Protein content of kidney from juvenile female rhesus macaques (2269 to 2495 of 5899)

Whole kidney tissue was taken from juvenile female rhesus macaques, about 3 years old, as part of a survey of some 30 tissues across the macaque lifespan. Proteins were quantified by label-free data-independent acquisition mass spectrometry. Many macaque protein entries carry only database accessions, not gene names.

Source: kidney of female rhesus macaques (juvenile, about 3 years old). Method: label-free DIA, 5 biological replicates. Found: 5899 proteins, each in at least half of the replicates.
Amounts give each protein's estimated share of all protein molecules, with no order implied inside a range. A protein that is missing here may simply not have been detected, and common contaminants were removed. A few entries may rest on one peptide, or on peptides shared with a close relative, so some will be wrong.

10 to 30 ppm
gene_or_accession,protein_id,description
A0A0H4LFI5,A0A0H4LFI5,Immunglobulin light chain variable region
A0A1D5Q043,A0A1D5Q043,
A0A1D5Q0R1,A0A1D5Q0R1,
A0A1D5Q0S1,A0A1D5Q0S1,
A0A1D5Q284,A0A1D5Q284,
A0A1D5Q2L9,A0A1D5Q2L9,
A0A1D5Q513,A0A1D5Q513,
A0A1D5Q686,A0A1D5Q686,
A0A1D5Q6B6,A0A1D5Q6B6,Large ribosomal subunit protein eL24
A0A1D5Q7D1,A0A1D5Q7D1,
A0A1D5Q7S9,A0A1D5Q7S9,
A0A1D5Q9F0,A0A1D5Q9F0,
A0A1D5Q9J4,A0A1D5Q9J4,
A0A1D5QAY6,A0A1D5QAY6,
A0A1D5QDL5,A0A1D5QDL5,
A0A1D5QED4,A0A1D5QED4,
A0A1D5QEX3,A0A1D5QEX3,
A0A1D5QG28,A0A1D5QG28,
A0A1D5QGH4,A0A1D5QGH4,Protein scribble homolog
A0A1D5QJQ3,A0A1D5QJQ3,
A0A1D5QL47,A0A1D5QL47,
A0A1D5QLA4,A0A1D5QLA4,
A0A1D5QNG0,A0A1D5QNG0,
A0A1D5QPT2,A0A1D5QPT2,
A0A1D5QUF4,A0A1D5QUF4,
A0A1D5QWP0,A0A1D5QWP0,
A0A1D5QXN2,A0A1D5QXN2,
A0A1D5QY08,A0A1D5QY08,
A0A1D5QY63,A0A1D5QY63,
A0A1D5R0S2,A0A1D5R0S2,
A0A1D5R394,A0A1D5R394,Large ribosomal subunit protein bL27m
A0A1D5R3E6,A0A1D5R3E6,
A0A1D5R436,A0A1D5R436,
A0A1D5R5C9,A0A1D5R5C9,
A0A1D5R6H8,A0A1D5R6H8,
A0A1D5R6T2,A0A1D5R6T2,
A0A1D5RD80,A0A1D5RD80,
A0A1D5RFU5,A0A1D5RFU5,
A0A1D5RHC8,A0A1D5RHC8,
A0A1D5RJM4,A0A1D5RJM4,
A1BG,F7FJQ0,Alpha-1-B glycoprotein
AHNAK2,H9FCV7,Protein AHNAK2
ARF5,H9ENQ3,ADP-ribosylation factor
ARL6IP1,A0A1D5R3S8,ARL6 interacting reticulophagy regulator 1
ATG3,F7D7B0,Ubiquitin-like-conjugating enzyme ATG3
ATP6V0D2,F7GTJ4,V-type proton ATPase subunit
AZGP1,F6YWS9,Zinc-alpha-2-glycoprotein
BCKDK,F7FRI9,Protein-serine/threonine kinase
C1orf163,G7MH09,Cytochrome c oxidase assembly factor 7
CASP3,H9G0F5,Caspase-3
CBX5,F7C841,Chromobox 5
CCS,F7FL64,Copper chaperone for superoxide dismutase
CDC5L,F7BX98,Cell division cycle 5-like protein
CHCHD1,F6Q8D5,Coiled-coil-helix-coiled-coil-helix domain containing 1
CHCHD5,H9G0N5,Coiled-coil-helix-coiled-coil-helix domain containing 5
CHCHD6,A0A1D5Q786,Coiled-coil-helix-coiled-coil-helix domain containing 6
CHMP2A,F7HNZ9,Charged multivesicular body protein 2A
CKM,F6ZLQ5,Creatine kinase M-type
CLPB,F7A045,Mitochondrial disaggregase
COMMD10,G7MVK8,COMM domain containing 10
COMMD2,F6XXB1,COMM domain containing 2
COMMD5,F7BU70,COMM domain-containing protein 5
COPS2,H9G1W2,COP9 signalosome complex subunit 2
CSDE1,F6VGQ4,Cold shock domain-containing protein E1
CUL7,F7G0Y5,Large ribosomal subunit protein uL2m
CYP20A1,F6VHS1,Cytochrome P450 family 20 subfamily A member 1
CYP27A1,F7HD06,Cytochrome P450 family 27 subfamily A member 1
DBR1,F6V8K9,Lariat debranching enzyme
DCAKD,F6ZK89,Dephospho-CoA kinase domain-containing protein
DDX6,H9FQP5,Probable ATP-dependent RNA helicase DDX6
DNAJA2,G7NP88,DnaJ homolog subfamily A member 2
DNAJB1,H9FTU6,DnaJ heat shock protein family (Hsp40) member B1
DNAJC13,F7FVF1,DnaJ heat shock protein family (Hsp40) member C13
DRG2,F7EJ47,Developmentally-regulated GTP-binding protein 2
EARS2,F6R4X7,"Nondiscriminating glutamyl-tRNA synthetase EARS2, mitochondrial"
EGK_00555,F7GY61,ADP-ribosylhydrolase ARH3
EGK_01830,G7MF07,Complement factor H
EGK_02495,G7N515,Protein CGI-301
EGK_03638,G7N6Y9,LIM zinc-binding domain-containing protein
EGK_05260,G7N9X3,Ladinin-1
EGK_05656,G7NAV8,Sulfotransferase
EGK_08755,G7NIN2,Cytochrome c oxidase assembly factor 3
EGK_08838,G7NJ56,Golgi SNAP receptor complex member 2
EGK_11564,G7ML30,Inter-alpha-trypsin inhibitor heavy chain 4
EGK_14006,G7MM19,Armadillo repeat-containing protein 10
EGK_14797,G7MRR3,Man1/Src1-like C-terminal domain-containing protein
EGK_15444,G7MQW6,D-aspartate oxidase
EGK_16071,G7MRX8,Nucleoside diphosphate-linked moiety X motif 6
EGK_17178,G7MU29,Cadherin-related family member 2
EGK_19251,G7N024,Annexin
EGK_19777,G7N2A5,"ATP-dependent RNA helicase SUPV3L1, mitochondrial"
EGK_20177,F7ESI6,Peptidyl-prolyl cis-trans isomerase
EGK_21347,G8F154,Ig-like domain-containing protein
EIF3M,G7NDN3,Eukaryotic translation initiation factor 3 subunit M
EIF5B,A0A1D5Q0Z8,Eukaryotic translation initiation factor 5B
EOGT,F7FWV8,EGF domain-specific O-linked N-acetylglucosamine transferase
EPS15,F7HFV6,Epidermal growth factor receptor pathway substrate 15
ESPL1,F7HTH0,separase
F6QED1,F6QED1,
F6QPG9,F6QPG9,
F6S5A2,F6S5A2,
F6SI61,F6SI61,
F6U188,F6U188,
F6WLR7,F6WLR7,
F6Z6Q9,F6Z6Q9,
F7A9S3,F7A9S3,
F7ADC4,F7ADC4,
F7AGC5,F7AGC5,
F7B9P7,F7B9P7,
F7BS81,F7BS81,
F7BTC4,F7BTC4,
F7GU58,F7GU58,
F7GVF3,F7GVF3,
F7GWU2,F7GWU2,
F7GYA0,F7GYA0,
F7H0R2,F7H0R2,
F7HET5,F7HET5,
F7HF51,F7HF51,
FMR1,H9ERN3,Fragile X messenger ribonucleoprotein 1
GLYR1,F6X5H3,Cytokine-like nuclear factor N-PAC
GMPS,A0A1D5QBQ1,GMP synthase [glutamine-hydrolyzing]
GNG10,A0A1D5RGW5,Guanine nucleotide-binding protein subunit gamma
GNL1,G7MRF1,Guanine nucleotide-binding protein-like 1
H9FN79,H9FN79,
H9FRU4,H9FRU4,
H9H2S9,H9H2S9,Ig-like domain-containing protein
H9H3S8,H9H3S8,
HDLBP,H9FTN7,Vigilin
HEXA,F7GQ07,Beta-hexosaminidase
HMBS,F6U3X9,Porphobilinogen deaminase
HOOK3,F7GTC3,Protein Hook homolog 3
HSD17B13,G7MTC9,17beta-estradiol 17-dehydrogenase
HSP90AA1,H9F7Z4,Heat shock protein HSP 90-alpha isoform 2
HUWE1,A0A1D5Q8T6,E3 ubiquitin-protein ligase HUWE1
KLC4,F7G101,Kinesin light chain
KTN1,H9FU99,Kinectin isoform a
LARS1,F6VKE8,"Leucine--tRNA ligase, cytoplasmic"
LCLAT1,F6QWR0,Lysocardiolipin acyltransferase 1
LOC100425407,A0A1D5R0H2,Aminoacylase-1
LOC712324,A0A1D5QNJ5,COMM domain containing 4
LSM12,A0A1D5QNK6,LSM12 homolog
LTC4S,H9FUE3,Leukotriene C4 synthase
LTF,F7BYZ5,Lactotransferrin
M6PR,F7DKQ6,Cation-dependent mannose-6-phosphate receptor
MAN2A1,F7EHM7,Alpha-mannosidase
MESD,G7MYN0,LRP chaperone MESD
MRGPRF,A0A1D5QFH2,Mas-related G-protein coupled receptor member F
MRPL20,F7EZM8,Large ribosomal subunit protein bL20m
MRPL46,F7GG54,Large ribosomal subunit protein mL46
MRPL9,F7EDQ0,Large ribosomal subunit protein bL9m
MSI2,F6WWK2,Musashi RNA binding protein 2
MTCH1,F6RSL8,Mitochondrial carrier homolog 1
MTCH2,A0A1D5RG12,Mitochondrial carrier homolog 2
MTX3,G7MUV1,Metaxin
NCKAP1,F7BW72,Nck-associated protein 1
NDRG3,F7GWU4,NDRG family member 3
NENF,F6UN10,Neudesin
NHP2,I0FLZ7,H/ACA ribonucleoprotein complex subunit 2
NPTN,F6YT38,Neuroplastin
NRAS,A0A1D5QQS3,small monomeric GTPase
PARS2,F6YZE4,"Probable proline--tRNA ligase, mitochondrial"
PDK3,A0A1D5Q6T5,Protein-serine/threonine kinase
PDXP,H9ZBG9,Chronophin
PDZD11,G7NRU3,PDZ domain-containing protein 11
PEA15,G7ME67,Astrocytic phosphoprotein PEA-15
PECAM1,H9FVR0,Platelet endothelial cell adhesion molecule
PEX11G,F6Z2T2,Peroxisomal biosis factor 11 gamma
PFAS,F7FV75,Phosphoribosylformylglycinamidine synthase
PHYHIPL,H9EM71,Phytanoyl-CoA 2-hydroxylase interacting protein like
PITHD1,F7CKL5,PITH domain-containing protein 1
PITPNB,F7G7C4,Phosphatidylinositol transfer protein beta isoform
PKP4,F6PTU9,Plakophilin 4
PLD3,F6W2K4,5'-3' exonuclease PLD3
PPM1G,A0A1D5QXU5,protein-serine/threonine phosphatase
PPP1R1A,F7H8B4,Protein phosphatase 1 regulatory subunit 1A
PRTFDC1,F6YAY4,Hypoxanthine phosphoribosyltransferase
PSMD12,F6UPJ2,26S proteasome non-ATPase regulatory subunit 12
PTPMT1,F6ZLY2,Phosphatidylglycerophosphatase and protein-tyrosine phosphatase 1
PTPN11,H9FXT1,Tyrosine-protein phosphatase non-receptor type
PTPN23,H9FSM4,Tyrosine-protein phosphatase non-receptor type 23
PXN,F7HRI5,Paxillin
RCC1,F7H672,Regulator of chromosome condensation
REXO2,F6UYS2,"Oligoribonuclease, mitochondrial"
RHCG,F7GSV2,Ammonium transporter Rh type C
RHEB,F7H5C5,GTP-binding protein Rheb
RPRD1B,F6ZTV4,Regulation of nuclear pre-mRNA domain-containing protein
RPS24,A0A1D5Q0L7,40S ribosomal protein S24
RRAGC,F7H1S0,Ras-related GTP-binding protein
SAFB,A0A1D5QFS4,Scaffold attachment factor B
SCRN1,H9EW42,Secernin-1 isoform a
SEC22B,F7DJM1,Vesicle-trafficking protein SEC22b
SEC61G,F7HPN8,Protein transport protein Sec61 subunit gamma
SEC62,F6TBV4,Translocation protein SEC62
SEPTIN10,A0A1D5QPP0,Septin 10
SERPINF2,F7BTD3,Serpin family F member 2
SHBG,F6Z7N8,Sex hormone-binding globulin
SLC12A6,F6VTM4,Solute carrier family 12 member 6
SLC2A2,F6U5N3,"Solute carrier family 2, facilitated glucose transporter member 2"
SNTB1,F7H9E7,Beta-1-syntrophin
SNX6,F7FEN7,Sorting nexin
SPTLC1,F6VUV6,Serine palmitoyltransferase 1
SRPRB,F7DHR2,Signal recognition particle receptor subunit beta
SRRM2,A0A1D5RIX1,Serine/arginine repetitive matrix 2
SWAP70,F7HJZ8,Switch-associated protein 70
SYNJ2BP,H9EVA3,Synaptojanin-2-binding protein
TACO1,F7GT53,Translational activator of cytochrome c oxidase 1
TBC1D25,A0A1D5QI42,TBC1 domain family member 25
TF,F7DHR8,Serotransferrin
TGFB1I1,A0A1D5QK16,Transforming growth factor beta-1-induced transcript 1 protein
THOP1,F7FGE8,Thimet oligopeptidase
TIMM23,F7A0I0,Mitochondrial import inner membrane translocase subunit TIM23
TM9SF2,G7NJJ2,Transmembrane 9 superfamily member
TMEM126B,F6WC76,Transmembrane protein 126B
TMEM258,F7H3Z8,Dolichyl-diphosphooligosaccharide-protein glycosyltransferase subunit TMEM258
UBA2,F6TLE0,SUMO-activating enzyme subunit 2
UBA3,F7FCV2,NEDD8-activating enzyme E1 catalytic subunit
UBA6,H9FWM4,Ubiquitin-like modifier-activating enzyme 6
UBAP2L,F6VRQ3,Ubiquitin associated protein 2 like
USP7,F6S6E3,Ubiquitin carboxyl-terminal hydrolase 7
VPS13A,F7AQS2,Vacuolar protein sorting 13 homolog A
VWA2,F6YHR1,von Willebrand factor A domain-containing protein 2
WASH1,G7NAZ7,WAS protein family homolog 1
WBP2,A0A1D5Q3C3,WW domain binding protein 2
YARS1,G7MI96,Tyrosine--tRNA ligase
ZBED1,H9EXT5,Polyprenol dehydrogenase
ZNF438,F7B754,Zinc finger protein 438
ZNRD2,F7GZ32,Sjoegren syndrome/scleroderma autoantigen 1